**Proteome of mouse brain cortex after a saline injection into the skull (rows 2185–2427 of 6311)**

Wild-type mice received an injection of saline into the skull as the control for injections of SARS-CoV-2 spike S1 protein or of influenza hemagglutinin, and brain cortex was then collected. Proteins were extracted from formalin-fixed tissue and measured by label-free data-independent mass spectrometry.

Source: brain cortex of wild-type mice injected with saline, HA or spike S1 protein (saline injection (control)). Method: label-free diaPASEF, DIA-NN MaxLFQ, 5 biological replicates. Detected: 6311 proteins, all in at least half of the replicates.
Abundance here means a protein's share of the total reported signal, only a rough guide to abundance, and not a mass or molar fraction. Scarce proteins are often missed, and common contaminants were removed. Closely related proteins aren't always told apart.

* Crtc1 – CREB-regulated transcription coactivator 1 [Q68ED7]	64 ppm
* Ylpm1 – YLP motif-containing protein 1 [Q9R0I7]	64 ppm
* Ppig – Peptidyl-prolyl cis-trans isomerase G [A2AR02]	64 ppm
* Cfap36 – Cilia- and flagella-associated protein 36 [Q8C6E0]	64 ppm
* Akr1b7 – Aldo-keto reductase family 1 member B7 [P21300]	64 ppm
* Plxna1 – Plexin-A1 [P70206]	64 ppm
* Pfdn4 – Prefoldin subunit 4 [Q3UWL8]	64 ppm
* Rras2 – Ras-related protein R-Ras2 [P62071]	63 ppm
* Tcp11l1 – T-complex protein 11-like protein 1 [Q8BTG3]	63 ppm
* Tdrkh – Tudor and KH domain-containing protein [Q80VL1]	63 ppm
* Apc – Adenomatous polyposis coli protein [Q61315]	63 ppm
* Tmem11 – Transmembrane protein 11, mitochondrial [Q8BK08]	63 ppm
* Macroh2a2 – Core histone macro-H2A.2 [Q8CCK0]	63 ppm
* Ccdc92 – Coiled-coil domain-containing protein 92 [Q8VDN4]	63 ppm
* Zmpste24 – CAAX prenyl protease 1 homolog [Q80W54]	63 ppm
* Map7d2 – MAP7 domain-containing protein 2 [A2AG50]	63 ppm
* Ankrd34a – Ankyrin repeat domain 34A [B2RW11]	63 ppm
* Hook2 – Protein Hook homolog 2 [Q7TMK6]	63 ppm
* L2hgdh – L-2-hydroxyglutarate dehydrogenase, mitochondrial [Q91YP0]	63 ppm
* Ndufaf5 – Arginine-hydroxylase NDUFAF5, mitochondrial [A2APY7]	63 ppm
* Thyn1 – Thymocyte nuclear protein 1 [Q91YJ3]	63 ppm
* Urm1 – Ubiquitin-related modifier 1 [Q9D2P4]	63 ppm
* Spred2 – Sprouty-related, EVH1 domain-containing protein 2 [Q924S7]	63 ppm
* Sar1a – Small COPII coat GTPase SAR1A [P36536]	63 ppm
* Ptn – Pleiotrophin [P63089]	63 ppm
* Mia3 – Transport and Golgi organization protein 1 homolog [Q8BI84]	63 ppm
* Ado – 2-aminoethanethiol dioxygenase [Q6PDY2]	63 ppm
* Celsr2 – Cadherin EGF LAG seven-pass G-type receptor 2 [Q9R0M0]	63 ppm
* Clic4 – Chloride intracellular channel protein 4 [Q9QYB1]	63 ppm
* Kbtbd11 – Kelch repeat and BTB domain-containing protein 11 [Q8BNW9]	63 ppm
* Rps23 – Small ribosomal subunit protein uS12 [P62267]	63 ppm
* Mpc1 – Mitochondrial pyruvate carrier 1 [P63030]	62 ppm
* Dgkb – Diacylglycerol kinase beta [Q6NS52]	62 ppm
* Eif3d – Eukaryotic translation initiation factor 3 subunit D [O70194]	62 ppm
* Mtor – Serine/threonine-protein kinase mTOR [Q9JLN9]	62 ppm
* Rb1cc1 – RB1-inducible coiled-coil protein 1 [Q9ESK9]	62 ppm
* Ppp2r5d – Serine/threonine-protein phosphatase 2A 56 kDa regulatory subunit [Q7TNL5]	62 ppm
* Slc25a25 – Mitochondrial adenyl nucleotide antiporter SLC25A25 [A2ASZ8]	62 ppm
* Dpp3 – Dipeptidyl peptidase 3 [Q99KK7]	62 ppm
* Exoc1 – Exocyst complex component 1 [Q8R3S6]	62 ppm
* Ssb – Lupus La protein homolog [P32067]	62 ppm
* Rnf14 – E3 ubiquitin-protein ligase RNF14 [Q9JI90]	62 ppm
* Fis1 – Mitochondrial fission 1 protein [Q9CQ92]	62 ppm
* Ubr4 – E3 ubiquitin-protein ligase UBR4 [A2AN08]	62 ppm
* Arhgap10 – Rho GTPase-activating protein 10 [Q6Y5D8]	62 ppm
* Cpne4 – Copine-4 [Q8BLR2]	62 ppm
* Clic1 – Chloride intracellular channel protein 1 [Q9Z1Q5]	62 ppm
* Kcnb1 – Potassium voltage-gated channel subfamily B member 1 [Q03717]	62 ppm
* Mpc2 – Mitochondrial pyruvate carrier 2 [Q9D023]	62 ppm
* Taf10 – Transcription initiation factor TFIID subunit 10 [Q8K0H5]	62 ppm
* Arhgap20 – Rho GTPase-activating protein 20 [Q6IFT4]	62 ppm
* Psmd8 – 26S proteasome non-ATPase regulatory subunit 8 [Q9CX56]	62 ppm
* Tbr1 – T-box brain protein 1 [Q64336]	62 ppm
* Coro7 – Coronin-7 [Q9D2V7]	62 ppm
* Hmgcl – Hydroxymethylglutaryl-CoA lyase, mitochondrial [P38060]	62 ppm
* Cwc15 – Spliceosome-associated protein CWC15 homolog [Q9JHS9]	61 ppm
* Daam1 – Disheveled-associated activator of morphogenesis 1 [Q8BPM0]	61 ppm
* Ubtf – Nucleolar transcription factor 1 [P25976]	61 ppm
* Tor1aip1 – Torsin-1A-interacting protein 1 [Q921T2]	61 ppm
* Fn3krp – Ketosamine-3-kinase [Q8K274]	61 ppm
* Gigyf2 – GRB10-interacting GYF protein 2 [Q6Y7W8]	61 ppm
* Tpbg – Trophoblast glycoprotein [Q9Z0L0]	61 ppm
* Osbp – Oxysterol-binding protein 1 [Q3B7Z2]	61 ppm
* Sdcbp – Syntenin-1 [O08992]	61 ppm
* Mrps22 – Small ribosomal subunit protein mS22 [Q9CXW2]	61 ppm
* Nucb2 – Nucleobindin-2 [P81117]	61 ppm
* Plxna4 – Plexin-A4 [Q80UG2]	61 ppm
* Bag4 – BAG family molecular chaperone regulator 4 [Q8CI61]	61 ppm
* Inf2 – Inverted formin-2 [Q0GNC1]	61 ppm
* Synpr – Synaptoporin [Q8BGN8]	61 ppm
* Prpf8 – Pre-mRNA-processing-splicing factor 8 [Q99PV0]	61 ppm
* Anxa2 – Annexin A2 [P07356]	61 ppm
* Ppp2r5c – Serine/threonine-protein phosphatase 2A 56 kDa regulatory subunit gamma isoform [Q60996]	61 ppm
* Setd7 – Histone-lysine N-methyltransferase SETD7 [Q8VHL1]	61 ppm
* Spock1 – Testican-1 [Q62288]	61 ppm
* Hip1 – Huntingtin-interacting protein 1 [Q8VD75]	61 ppm
* Smarca2 – SWI/SNF-related matrix-associated actin-dependent regulator of chromatin subfamily A member 2 [Q6DIC0]	61 ppm
* Cpne1 – Copine-1 [Q8C166]	61 ppm
* Dip2c – Disco-interacting protein 2 homolog C [E9PWR4]	61 ppm
* Yeats2 – YEATS domain-containing protein 2 [Q3TUF7]	61 ppm
* Elp4 – Elongator complex protein 4 [Q9ER73]	61 ppm
* Swi5 – DNA repair protein SWI5 homolog [Q8K3D3]	61 ppm
* Gpr162 – Probable G-protein coupled receptor 162 [Q3UN16]	61 ppm
* Sgtb – Small glutamine-rich tetratricopeptide repeat-containing protein beta [Q8VD33]	61 ppm
* Rpl11 – Large ribosomal subunit protein uL5 [Q9CXW4]	60 ppm
* Rab31 – Ras-related protein Rab-31 [Q921E2]	60 ppm
* Ptprg – Receptor-type tyrosine-protein phosphatase gamma [Q05909]	60 ppm
* Prmt5 – Protein arginine N-methyltransferase 5 [Q8CIG8]	60 ppm
* Nnt – NAD(P) transhydrogenase, mitochondrial [Q61941]	60 ppm
* Eif5b – Eukaryotic translation initiation factor 5B [Q05D44]	60 ppm
* Ccdc22 – Coiled-coil domain-containing protein 22 [Q9JIG7]	60 ppm
* Eps15 – Epidermal growth factor receptor substrate 15 [P42567]	60 ppm
* Prkra – Interferon-inducible double-stranded RNA-dependent protein kinase activator A [Q9WTX2]	60 ppm
* Kcna4 – Potassium voltage-gated channel subfamily A member 4 [Q61423]	60 ppm
* Syn3 – Synapsin-3 [Q8JZP2]	60 ppm
* Ptprs – Receptor-type tyrosine-protein phosphatase S [B0V2N1]	60 ppm
* Rps3 – Small ribosomal subunit protein uS3 [P62908]	60 ppm
* Rps17 – Small ribosomal subunit protein eS17 [P63276]	60 ppm
* Msn – Moesin [P26041]	60 ppm
* Tbcb – Tubulin-folding cofactor B [Q9D1E6]	60 ppm
* Tmed5 – Transmembrane emp24 domain-containing protein 5 [Q9CXE7]	60 ppm
* Clip3 – CAP-Gly domain-containing linker protein 3 [B9EHT4]	60 ppm
* Pcbd2 – Pterin-4-alpha-carbinolamine dehydratase 2 [Q9CZL5]	60 ppm
* Washc1 – WASH complex subunit 1 [Q8VDD8]	60 ppm
* Suclg2 – Succinate--CoA ligase [GDP-forming] subunit beta, mitochondrial [Q9Z2I8]	60 ppm
* Mpp1 – 55 kDa erythrocyte membrane protein [P70290]	60 ppm
* Adgrb2 – Adhesion G protein-coupled receptor B2 [Q8CGM1]	60 ppm
* Nup155 – Nuclear pore complex protein Nup155 [Q99P88]	60 ppm
* Rcn1 – Reticulocalbin-1 [Q05186]	60 ppm
* Rab9b – Ras-related protein Rab-9B [Q8BHH2]	60 ppm
* Tagln2 – Transgelin-2 [Q9WVA4]	60 ppm
* Ppif – Peptidyl-prolyl cis-trans isomerase F, mitochondrial [Q99KR7]	60 ppm
* Copb2 – Coatomer subunit beta' [O55029]	60 ppm
* Gpsm1 – G-protein-signaling modulator 1 [Q6IR34]	60 ppm
* Ppp1r13b – Apoptosis-stimulating of p53 protein 1 [Q62415]	60 ppm
* Nf1 – Neurofibromin [Q04690]	60 ppm
* Uba6 – Ubiquitin-like modifier-activating enzyme 6 [Q8C7R4]	59 ppm
* Pde1b – Dual specificity calcium/calmodulin-dependent 3',5'-cyclic nucleotide phosphodiesterase 1B [Q01065]	59 ppm
* Itga6 – Integrin alpha-6 [Q61739]	59 ppm
* Klc4 – Kinesin light chain 4 [Q9DBS5]	59 ppm
* Mocs3 – Adenylyltransferase and sulfurtransferase MOCS3 [A2BDX3]	59 ppm
* Tbc1d5 – TBC1 domain family member 5 [Q80XQ2]	59 ppm
* Miga1 – Mitoguardin 1 [Q4QQM5]	59 ppm
* Dnaja4 – DnaJ homolog subfamily A member 4 [Q9JMC3]	59 ppm
* Pitpnm1 – Membrane-associated phosphatidylinositol transfer protein 1 [O35954]	59 ppm
* Pten – Phosphatidylinositol 3,4,5-trisphosphate 3-phosphatase and dual-specificity protein phosphatase PTEN [O08586]	59 ppm
* Nolc1 – Nucleolar and coiled-body phosphoprotein 1 [E9Q5C9]	59 ppm
* Slc12a2 – Solute carrier family 12 member 2 [P55012]	59 ppm
* Arfgef3 – Brefeldin A-inhibited guanine nucleotide-exchange protein 3 [Q3UGY8]	59 ppm
* Scamp1 – Secretory carrier-associated membrane protein 1 [Q8K021]	59 ppm
* Agpat4 – 1-acyl-sn-glycerol-3-phosphate acyltransferase delta [Q8K4X7]	59 ppm
* Farsa – Phenylalanine--tRNA ligase alpha subunit [Q8C0C7]	59 ppm
* Cdh6 – Cadherin-6 [P97326]	59 ppm
* Rps27 – Small ribosomal subunit protein eS27 [Q6ZWU9]	59 ppm
* Dhodh – Dihydroorotate dehydrogenase (quinone), mitochondrial [O35435]	59 ppm
* Rps16 – Small ribosomal subunit protein uS9 [P14131]	59 ppm
* Hycc2 – Hyccin 2 [Q8C729]	59 ppm
* Eif4g2 – Eukaryotic translation initiation factor 4 gamma 2 [Q62448]	59 ppm
* Hmga1 – High mobility group protein HMG-I/HMG-Y [P17095]	59 ppm
* Akr7a2 – Aflatoxin B1 aldehyde reductase member 2 [Q8CG76]	59 ppm
* Snrnp200 – U5 small nuclear ribonucleoprotein 200 kDa helicase [Q6P4T2]	59 ppm
* Commd10 – COMM domain-containing protein 10 [Q8JZY2]	59 ppm
* Ndufa3 – NADH dehydrogenase [ubiquinone] 1 alpha subcomplex subunit 3 [Q9CQ91]	59 ppm
* Gns – N-acetylglucosamine-6-sulfatase [Q8BFR4]	59 ppm
* Rbm26 – RNA-binding protein 26 [Q6NZN0]	58 ppm
* Dnajb14 – DnaJ homolog subfamily B member 14 [Q149L6]	58 ppm
* Kcnc3 – Voltage-gated potassium channel KCNC3 [Q63959]	58 ppm
* Chmp1b1/Chmp1b2 – Charged multivesicular body protein 1B1 [Q99LU0]	58 ppm
* Nap1l5 – Nucleosome assembly protein 1-like 5 [Q9JJF0]	58 ppm
* Aprt – Adenine phosphoribosyltransferase [P08030]	58 ppm
* Eif3b – Eukaryotic translation initiation factor 3 subunit B [Q8JZQ9]	58 ppm
* Ankrd46 – Ankyrin repeat domain-containing protein 46 [Q8BTZ5]	58 ppm
* Fam169a – Soluble lamin-associated protein of 75 kDa [Q5XG69]	58 ppm
* Ppm1g – Protein phosphatase 1G [Q61074]	58 ppm
* Fdx2 – Ferredoxin-2, mitochondrial [Q9CPW2]	58 ppm
* Irf2bpl – Probable E3 ubiquitin-protein ligase IRF2BPL [Q8K3X4]	58 ppm
* Vps45 – Vacuolar protein sorting-associated protein 45 [P97390]	58 ppm
* Sarm1 – NAD(+) hydrolase SARM1 [Q6PDS3]	58 ppm
* Coro1c – Coronin-1C [Q9WUM4]	58 ppm
* Ap1ar – AP1AR [E9PYF7]	58 ppm
* Fmr1 – Fragile X messenger ribonucleoprotein 1 [P35922]	58 ppm
* Ppp6r3 – Serine/threonine-protein phosphatase 6 regulatory subunit 3 [Q922D4]	58 ppm
* Osbpl6 – Oxysterol-binding protein-related protein 6 [Q8BXR9]	58 ppm
* Dmac2l – ATP synthase subunit s, mitochondrial [Q9CRA7]	58 ppm
* Ccdc88a – Girdin [Q5SNZ0]	58 ppm
* Tmem109 – Voltage-gated monoatomic cation channel TMEM109 [Q3UBX0]	58 ppm
* Eif4a1 – Eukaryotic initiation factor 4A-I [P60843]	58 ppm
* Pa2g4 – Proliferation-associated protein 2G4 [P50580]	58 ppm
* Kpna3 – Importin subunit alpha-4 [O35344]	58 ppm
* Edc4 – Enhancer of mRNA-decapping protein 4 [Q3UJB9]	58 ppm
* Cryz – Quinone oxidoreductase [P47199]	57 ppm
* Crtac1 – Cartilage acidic protein 1 [Q8R555]	57 ppm
* Bola1 – BolA-like protein 1 [Q9D8S9]	57 ppm
* Dnajc7 – DnaJ homolog subfamily C member 7 [Q9QYI3]	57 ppm
* Rabgef1 – Rab5 GDP/GTP exchange factor [Q9JM13]	57 ppm
* Dnajb12 – DnaJ homolog subfamily B member 12 [Q9QYI4]	57 ppm
* Nudt5 – ADP-sugar pyrophosphatase [Q9JKX6]	57 ppm
* Dnajb11 – DnaJ homolog subfamily B member 11 [Q99KV1]	57 ppm
* Arhgef9 – Rho guanine nucleotide exchange factor 9 [Q3UTH8]	57 ppm
* Acot11 – Acyl-coenzyme A thioesterase 11 [Q8VHQ9]	57 ppm
* Acta1 – Actin, alpha skeletal muscle [P68134]	57 ppm
* Abraxas2 – BRISC complex subunit Abraxas 2 [Q3TCJ1]	57 ppm
* Tmem65 – Transmembrane protein 65 [Q4VAE3]	57 ppm
* Tsc2 – Tuberin [Q61037]	57 ppm
* Cdc42bpa – Serine/threonine-protein kinase MRCK alpha [Q3UU96]	57 ppm
* Slc4a8 – Electroneutral sodium bicarbonate exchanger 1 [Q8JZR6]	57 ppm
* Eml4 – Echinoderm microtubule-associated protein-like 4 [Q3UMY5]	57 ppm
* Fam241b – Protein FAM241B [Q9D882]	57 ppm
* Wasf2 – Actin-binding protein WASF2 [Q8BH43]	57 ppm
* Anxa11 – Annexin A11 [P97384]	57 ppm
* Mtmr1 – Phosphatidylinositol-3-phosphate phosphatase MTMR1 [Q9Z2C4]	57 ppm
* Farp1 – FERM, ARHGEF and pleckstrin domain-containing protein 1 [F8VPU2]	57 ppm
* Shc3 – SHC-transforming protein 3 [Q61120]	57 ppm
* Sae1 – SUMO-activating enzyme subunit 1 [Q9R1T2]	57 ppm
* Usp7 – Ubiquitin carboxyl-terminal hydrolase 7 [Q6A4J8]	57 ppm
* Snrpa – U1 small nuclear ribonucleoprotein A [Q62189]	57 ppm
* Rps15 – Small ribosomal subunit protein uS19 [P62843]	57 ppm
* Cmpk2 – UMP-CMP kinase 2, mitochondrial [Q3U5Q7]	57 ppm
* Rp2 – Protein XRP2 [Q9EPK2]	56 ppm
* Hscb – Iron-sulfur cluster co-chaperone protein HscB [Q8K3A0]	56 ppm
* Usp4 – Ubiquitin carboxyl-terminal hydrolase 4 [P35123]	56 ppm
* Kcnh7 – Voltage-gated inwardly rectifying potassium channel KCNH7 [Q9ER47]	56 ppm
* Plekha5 – Pleckstrin homology domain-containing, family A member 5 [E9Q6H8]	56 ppm
* Gclm – Glutamate--cysteine ligase regulatory subunit [O09172]	56 ppm
* Jph3 – Junctophilin-3 [Q9ET77]	56 ppm
* Cars1 – Cysteine--tRNA ligase, cytoplasmic [Q9ER72]	56 ppm
* Gcc2 – GRIP and coiled-coil domain-containing protein 2 [Q8CHG3]	56 ppm
* Hmgcs1 – Hydroxymethylglutaryl-CoA synthase, cytoplasmic [Q8JZK9]	56 ppm
* R3hdm2 – R3H domain-containing protein 2 [Q80TM6]	56 ppm
* Dzank1 – Double zinc ribbon and ankyrin repeat-containing protein 1 [Q8C008]	56 ppm
* Timm10b – Mitochondrial import inner membrane translocase subunit Tim10 B [Q9WV96]	56 ppm
* Fam171a2 – Protein FAM171A2 [A2A699]	56 ppm
* Pdk1 – [Pyruvate dehydrogenase (acetyl-transferring)] kinase isozyme 1, mitochondrial [Q8BFP9]	56 ppm
* Tars3 – Threonine--tRNA ligase 2, cytoplasmic [Q8BLY2]	56 ppm
* Pfdn5 – Prefoldin subunit 5 [Q9WU28]	56 ppm
* Ubxn4 – UBX domain-containing protein 4 [Q8VCH8]	56 ppm
* Arsa – Arylsulfatase A [P50428]	56 ppm
* Cfdp1 – Craniofacial development protein 1 [O88271]	56 ppm
* Commd8 – COMM domain-containing protein 8 [Q9CZG3]	55 ppm
* Timm29 – Mitochondrial import inner membrane translocase subunit Tim29 [Q8BGX2]	55 ppm
* Dnajc19 – Mitochondrial import inner membrane translocase subunit TIM14 [Q9CQV7]	55 ppm
* FAM120A – Constitutive coactivator of PPAR-gamma-like protein 1 [Q6A0A9]	55 ppm
* Cmtm4 – CKLF-like MARVEL transmembrane domain-containing protein 4 [Q8CJ61]	55 ppm
* Scamp3 – Secretory carrier-associated membrane protein 3 [O35609]	55 ppm
* Evi5l – Ecotropic viral integration site 5-like [H3BKQ3]	55 ppm
* Amigo1 – Amphoterin-induced protein 1 [Q80ZD8]	55 ppm
* Aftph – Aftiphilin [Q80WT5]	55 ppm
* Sec22b – Vesicle-trafficking protein SEC22b [O08547]	55 ppm
* Cds2 – Phosphatidate cytidylyltransferase 2 [Q99L43]	55 ppm
* Psd – PH and SEC7 domain-containing protein 1 [Q5DTT2]	55 ppm
* Mpz – Myelin protein P0 [P27573]	55 ppm
* Fez1 – Fasciculation and elongation protein zeta-1 [Q8K0X8]	55 ppm
* Nudt3 – Diphosphoinositol polyphosphate phosphohydrolase 1 [Q9JI46]	55 ppm
* Rpl24 – Large ribosomal subunit protein eL24 [Q8BP67]	55 ppm
* Cab39 – Calcium-binding protein 39 [Q06138]	55 ppm
* Ube3a – Ubiquitin-protein ligase E3A [O08759]	55 ppm
* Bzw1 – eIF5-mimic protein 2 [Q9CQC6]	55 ppm
* Pde4a – 3',5'-cyclic-AMP phosphodiesterase 4A [O89084]	55 ppm
* Spred1 – Sprouty-related, EVH1 domain-containing protein 1 [Q924S8]	55 ppm
* Pnkd – Probable thioesterase PNKD [Q69ZP3]	55 ppm
* Fgf1 – Fibroblast growth factor 1 [P61148]	54 ppm
* Arhgap26 – Rho GTPase-activating protein 26 [Q6ZQ82]	54 ppm
* Golga2 – Golgin subfamily A member 2 [Q921M4]	54 ppm